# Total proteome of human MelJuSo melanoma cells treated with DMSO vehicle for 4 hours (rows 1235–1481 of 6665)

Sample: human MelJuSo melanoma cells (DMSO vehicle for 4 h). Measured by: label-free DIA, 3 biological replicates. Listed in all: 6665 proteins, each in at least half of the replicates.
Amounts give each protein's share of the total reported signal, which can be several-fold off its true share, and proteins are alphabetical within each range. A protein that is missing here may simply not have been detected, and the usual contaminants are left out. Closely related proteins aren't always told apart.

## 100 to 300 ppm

| Gene name | Name |
| --- | --- |
| AASDHPPT | L-aminoadipate-semialdehyde dehydrogenase-phosphopantetheinyl transferase |
| ABCF2 | ATP-binding cassette sub-family F member 2 |
| ABRACL | Costars family protein ABRACL |
| ACOX1 | Peroxisomal acyl-coenzyme A oxidase 1 |
| ACTR1A | Alpha-centractin |
| ADGRG6 | Adhesion G-protein coupled receptor G6 |
| AHCYL1 | S-adenosylhomocysteine hydrolase-like protein 1 |
| AIDA | Axin interactor, dorsalization-associated protein |
| AK3 | GTP:AMP phosphotransferase AK3, mitochondrial |
| ANKFY1 | Rabankyrin-5 |
| ANXA11 | Annexin A11 |
| AP1G1 | AP-1 complex subunit gamma-1 |
| AP1M1 | AP-1 complex subunit mu-1 |
| AP2A1 | AP-2 complex subunit alpha-1 |
| APEH | Acylamino-acid-releasing enzyme |
| APIP | Methylthioribulose-1-phosphate dehydratase |
| APOBEC3B | DNA dC->dU-editing enzyme APOBEC-3B |
| AQR | RNA helicase aquarius |
| ARHGEF1 | Rho guanine nucleotide exchange factor 1 |
| ARL1 | ADP-ribosylation factor-like protein 1 |
| ATAD2 | ATPase family AAA domain-containing protein 2 |
| ATP6V1H | V-type proton ATPase subunit H |
| BAG6 | Large proline-rich protein BAG6 |
| BAZ1B | Tyrosine-protein kinase BAZ1B |
| BCAP31 | B-cell receptor-associated protein 31 |
| BID | BH3-interacting domain death agonist |
| BLMH | Bleomycin hydrolase |
| BZW1 | eIF5-mimic protein 2 |
| C1GALT1 | Glycoprotein-N-acetylgalactosamine 3-beta-galactosyltransferase 1 |
| CD109 | CD109 antigen |
| CD151 | CD151 antigen |
| CD63 | CD63 antigen |
| CDC16 | Cell division cycle protein 16 homolog |
| CDC5L | Cell division cycle 5-like protein |
| CDK5RAP3 | CDK5 regulatory subunit-associated protein 3 |
| CIAPIN1 | Anamorsin |
| CKAP4 | Cytoskeleton-associated protein 4 |
| CKS1B | Cyclin-dependent kinases regulatory subunit 1 |
| CLTB | Clathrin light chain B |
| CMSS1 | Protein CMSS1 |
| CNIH4 | Protein cornichon homolog 4 |
| COPS2 | COP9 signalosome complex subunit 2 |
| COPZ1 | Coatomer subunit zeta-1 |
| COX17 | Cytochrome c oxidase copper chaperone |
| COX4I1 | Cytochrome c oxidase subunit 4 isoform 1, mitochondrial |
| CPD | Carboxypeptidase D |
| CPOX | Oxygen-dependent coproporphyrinogen-III oxidase, mitochondrial |
| CSRP1 | Cysteine and glycine-rich protein 1 |
| CTNNA1 | Catenin alpha-1 |
| CTTN | Src substrate cortactin |
| DAP3 | Small ribosomal subunit protein mS29 |
| DBN1 | Drebrin |
| DDX19A/DDX19B | ATP-dependent RNA helicase DDX19A |
| DDX20 | Probable ATP-dependent RNA helicase DDX20 |
| DDX27 | Probable ATP-dependent RNA helicase DDX27 |
| DDX54 | ATP-dependent RNA helicase DDX54 |
| DDX56 | Probable ATP-dependent RNA helicase DDX56 |
| DLAT | Dihydrolipoyllysine-residue acetyltransferase component of pyruvate dehydrogenase complex, mitochondrial |
| DLD | Dihydrolipoyl dehydrogenase, mitochondrial |
| DNAJC7 | DnaJ homolog subfamily C member 7 |
| DNM2 | Dynamin-2 |
| DNPH1 | 5-hydroxymethyl-dUMP N-hydrolase |
| DPP3 | Dipeptidyl peptidase 3 |
| DTYMK | Thymidylate kinase |
| DYSF/MYOF | Dysferlin |
| ECHDC1 | Ethylmalonyl-CoA decarboxylase |
| EDF1 | Endothelial differentiation-related factor 1 |
| EHD1 | EH domain-containing protein 1 |
| EIF1B/EIF1 | Eukaryotic translation initiation factor 1b |
| EIF2A | Eukaryotic translation initiation factor 2A |
| EIF2AK2 | Interferon-induced, double-stranded RNA-activated protein kinase |
| EIF2B3 | Translation initiation factor eIF2B subunit gamma |
| EIF5B | Eukaryotic translation initiation factor 5B |
| ELAC2 | Zinc phosphodiesterase ELAC protein 2 |
| EMC1 | ER membrane protein complex subunit 1 |
| ENAH | Protein enabled homolog |
| EPB41L3 | Band 4.1-like protein 3 |
| EWSR1 | RNA-binding protein EWS |
| EXOC3 | Exocyst complex component 3 |
| FBL | rRNA 2'-O-methyltransferase fibrillarin |
| FIS1 | Mitochondrial fission 1 protein |
| GALE | UDP-glucose 4-epimerase |
| GALK1 | Galactokinase |
| GALK2 | N-acetylgalactosamine kinase |
| GGH | Gamma-glutamyl hydrolase |
| GIPC1 | PDZ domain-containing protein GIPC1 |
| GNE | Bifunctional UDP-N-acetylglucosamine 2-epimerase/N-acetylmannosamine kinase |
| GNPNAT1 | Glucosamine 6-phosphate N-acetyltransferase |
| GNS | N-acetylglucosamine-6-sulfatase |
| GORASP2 | Golgi reassembly-stacking protein 2 |
| GOT2 | Aspartate aminotransferase, mitochondrial |
| GPS1 | COP9 signalosome complex subunit 1 |
| GRWD1 | Glutamate-rich WD repeat-containing protein 1 |
| HADHB | Trifunctional enzyme subunit beta, mitochondrial |
| HDAC1 | Histone deacetylase 1 |
| HDHD5 | Haloacid dehalogenase-like hydrolase domain-containing 5 |
| HEXA | Beta-hexosaminidase subunit alpha |
| HLA-C | HLA class I histocompatibility antigen, C alpha chain |
| HP1BP3 | Heterochromatin protein 1-binding protein 3 |
| HPCAL1 | Hippocalcin-like protein 1 |
| HRAS | GTPase HRas |
| HSD17B11 | Estradiol 17-beta-dehydrogenase 11 |
| HSP90AB4P | Putative heat shock protein HSP 90-beta 4 |
| HSPBP1 | Hsp70-binding protein 1 |
| IDH3B | Isocitrate dehydrogenase [NAD] subunit beta, mitochondrial |
| IK | Protein Red |
| ITPA | Inosine triphosphate pyrophosphatase |
| KIF11 | Kinesin-like protein KIF11 |
| KPNA1 | Importin subunit alpha-5 |
| LMAN1 | Protein ERGIC-53 |
| LONP1 | Lon protease homolog, mitochondrial |
| MAP2K2 | Dual specificity mitogen-activated protein kinase kinase 2 |
| MBNL2/MBNL1 | Muscleblind-like protein 2 |
| ME2 | NAD-dependent malic enzyme, mitochondrial |
| MIX23 | Protein MIX23 |
| MME | Neprilysin |
| MMP14 | Matrix metalloproteinase-14 |
| MMS19 | MMS19 nucleotide excision repair protein homolog |
| MRPL40 | Large ribosomal subunit protein mL40 |
| MRPL41 | Large ribosomal subunit protein mL41 |
| MT-ND5 | NADH-ubiquinone oxidoreductase chain 5 |
| MTCH2 | Mitochondrial carrier homolog 2 |
| MTDH | Protein LYRIC |
| NAE1 | NEDD8-activating enzyme E1 regulatory subunit |
| NANS | N-acetylneuraminate-9-phosphate synthase |
| NCAPD2 | Condensin complex subunit 1 |
| NDUFA5 | NADH dehydrogenase [ubiquinone] 1 alpha subcomplex subunit 5 |
| NDUFA9 | NADH dehydrogenase [ubiquinone] 1 alpha subcomplex subunit 9, mitochondrial |
| NDUFAF2 | NADH dehydrogenase [ubiquinone] 1 alpha subcomplex assembly factor 2 |
| NDUFB6 | NADH dehydrogenase [ubiquinone] 1 beta subcomplex subunit 6 |
| NDUFB9 | NADH dehydrogenase [ubiquinone] 1 beta subcomplex subunit 9 |
| NF2 | Merlin |
| NIFK | MKI67 FHA domain-interacting nucleolar phosphoprotein |
| NIT2 | Omega-amidase NIT2 |
| NMD3 | 60S ribosomal export protein NMD3 |
| NOP2 | 28S rRNA (cytosine(4447)-C(5))-methyltransferase |
| NSFL1C | NSFL1 cofactor p47 |
| NUBP2 | Cytosolic Fe-S cluster assembly factor NUBP2 |
| NUMA1 | Nuclear mitotic apparatus protein 1 |
| NUP133 | Nuclear pore complex protein Nup133 |
| NUP155 | Nuclear pore complex protein Nup155 |
| NUP54 | Nucleoporin p54 |
| NUP85 | Nuclear pore complex protein Nup85 |
| NUP98 | Nuclear pore complex protein Nup98-Nup96 |
| OSBP | Oxysterol-binding protein 1 |
| P3H1 | Prolyl 3-hydroxylase 1 |
| P4HA1 | Prolyl 4-hydroxylase subunit alpha-1 |
| PAFAH1B1 | Platelet-activating factor acetylhydrolase IB subunit beta |
| PAK1/PAK2 | Serine/threonine-protein kinase PAK 1 |
| PBDC1 | Protein PBDC1 |
| PDCD6 | Programmed cell death protein 6 |
| PES1 | Pescadillo homolog |
| PGM3 | Phosphoacetylglucosamine mutase |
| PGRMC2 | Membrane-associated progesterone receptor component 2 |
| PHF5A | PHD finger-like domain-containing protein 5A |
| PI4K2A | Phosphatidylinositol 4-kinase type 2-alpha |
| PLP1 | Myelin proteolipid protein |
| PNO1 | RNA-binding protein PNO1 |
| PNP | Purine nucleoside phosphorylase |
| POLR2A | DNA-directed RNA polymerase II subunit RPB1 |
| PPP2R1B | Serine/threonine-protein phosphatase 2A 65 kDa regulatory subunit A beta isoform |
| PQBP1 | Polyglutamine-binding protein 1 |
| PRP4K | Serine/threonine-protein kinase PRP4 homolog |
| PRPF4 | U4/U6 small nuclear ribonucleoprotein Prp4 |
| PRPF6 | Pre-mRNA-processing factor 6 |
| PRPS1 | Ribose-phosphate pyrophosphokinase 1 |
| PRPSAP1 | Phosphoribosyl pyrophosphate synthase-associated protein 1 |
| PSIP1 | PC4 and SFRS1-interacting protein |
| PSMD9 | 26S proteasome non-ATPase regulatory subunit 9 |
| PTPA | Serine/threonine-protein phosphatase 2A activator |
| PTRH2 | Peptidyl-tRNA hydrolase 2, mitochondrial |
| PWP1 | Periodic tryptophan protein 1 homolog |
| QTRT2 | Queuine tRNA-ribosyltransferase accessory subunit 2 |
| RAB13 | Ras-related protein Rab-13 |
| RAB1B | Ras-related protein Rab-1B |
| RAB2A | Ras-related protein Rab-2A |
| RAB6A | Ras-related protein Rab-6A |
| RAD21 | Double-strand-break repair protein rad21 homolog |
| RBM12 | RNA-binding protein 12 |
| RFC2 | Replication factor C subunit 2 |
| RFC5 | Replication factor C subunit 5 |
| RO60 | RNA-binding protein RO60 |
| RPF2 | Ribosome production factor 2 homolog |
| RPIA | Ribose-5-phosphate isomerase |
| RPL7L1 | Ribosomal protein uL30-like |
| RPRD1B | Regulation of nuclear pre-mRNA domain-containing protein 1B |
| SBDS | Ribosome maturation protein SBDS |
| SEC13 | Protein SEC13 homolog |
| SEC23IP | SEC23-interacting protein |
| SEC31A | Protein transport protein Sec31A |
| SEPTIN10 | Septin-10 |
| SERPINB6 | Serpin B6 |
| SF3A2 | Splicing factor 3A subunit 2 |
| SF3B2 | Splicing factor 3B subunit 2 |
| SF3B5 | Splicing factor 3B subunit 5 |
| SLC25A24 | Mitochondrial adenyl nucleotide antiporter SLC25A24 |
| SLC39A14 | Metal cation symporter ZIP14 |
| SMAP | Small acidic protein |
| SMC3 | Structural maintenance of chromosomes protein 3 |
| SMC4 | Structural maintenance of chromosomes protein 4 |
| SMNDC1 | Survival of motor neuron-related-splicing factor 30 |
| SNTB2 | Beta-2-syntrophin |
| SNX9 | Sorting nexin-9 |
| SRSF2 | Serine/arginine-rich splicing factor 2 |
| SSBP1 | Single-stranded DNA-binding protein, mitochondrial |
| STAT1 | Signal transducer and activator of transcription 1-alpha/beta |
| STAU1 | Double-stranded RNA-binding protein Staufen homolog 1 |
| SUCLG1 | Succinate--CoA ligase [ADP/GDP-forming] subunit alpha, mitochondrial |
| SWAP70 | Switch-associated protein 70 |
| SYAP1 | Synapse-associated protein 1 |
| SYNM | Synemin |
| TAF15 | TATA-binding protein-associated factor 2N |
| TARS2 | Threonine--tRNA ligase, mitochondrial |
| TARS3/TARS1 | Threonine--tRNA ligase 2, cytoplasmic |
| TBCE | Tubulin-specific chaperone E |
| TIGAR | Fructose-2,6-bisphosphatase TIGAR |
| TIPRL | TIP41-like protein |
| TMA7 | Translation machinery-associated protein 7 |
| TMED10 | Transmembrane emp24 domain-containing protein 10 |
| TMPO | Lamina-associated polypeptide 2, isoform alpha |
| TNPO2 | Transportin-2 |
| TNPO3 | Transportin-3 |
| TPD52 | Tumor protein D52 |
| TPM1 | Tropomyosin alpha-1 chain |
| TRRAP | Transformation/transcription domain-associated protein |
| TSNAX | Translin-associated protein X |
| TWF1 | Twinfilin-1 |
| UBE2S | Ubiquitin-conjugating enzyme E2 S |
| UBR7 | Putative E3 ubiquitin-protein ligase UBR7 |
| UBXN1 | UBX domain-containing protein 1 |
| UQCRB | Cytochrome b-c1 complex subunit 7 |
| UQCRC1 | Cytochrome b-c1 complex subunit 1, mitochondrial |
| UQCRC2 | Cytochrome b-c1 complex subunit 2, mitochondrial |
| USP36 | Ubiquitin carboxyl-terminal hydrolase 36 |
| UTP15 | U3 small nucleolar RNA-associated protein 15 homolog |
| VASP | Vasodilator-stimulated phosphoprotein |
| VKORC1 | Vitamin K epoxide reductase complex subunit 1 |
| VPS26A | Vacuolar protein sorting-associated protein 26A |
| VRK1 | Serine/threonine-protein kinase VRK1 |
| WBP11 | WW domain-binding protein 11 |
| WDR12 | Ribosome biogenesis protein WDR12 |
| WDR82 | WD repeat-containing protein 82 |
| WRNIP1 | ATPase WRNIP1 |
| XPNPEP1 | Xaa-Pro aminopeptidase 1 |
| XPO5 | Exportin-5 |
| YIPF3 | Protein YIPF3 |
| ZNRD2 | Protein ZNRD2 |